## Macaca mulatta CADM4 (Cell adhesion molecule 4)

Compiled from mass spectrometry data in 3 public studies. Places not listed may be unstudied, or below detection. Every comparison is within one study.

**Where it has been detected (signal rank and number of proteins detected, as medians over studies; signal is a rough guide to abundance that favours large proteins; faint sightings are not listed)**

hypothalamus; no. 310 of 6100 (1 study)
hippocampus; no. 500 of 5800 (1 study)
cerebrospinal fluid; no. 180 of 750 (1 study)
supramarginal gyrus; no. 590 of 6200 (1 study)
superior temporal gyrus; no. 630 of 6000 (1 study)
frontal pole; no. 780 of 6000 (1 study)
dorsolateral prefrontal cortex; no. 490 of 1100 (1 study)
primary visual cortex; no. 520 of 1200 (1 study)
kidney; no. 1300 of 5900 (1 study)
entorhinal cortex; no. 770 of 1300 (1 study)
ovary; no. 3000 of 4400 (1 study)
pancreas; no. 3600 of 5300 (1 study)
pituitary gland; no. 4400 of 7200 (1 study)
fallopian tube; no. 4200 of 6400 (1 study)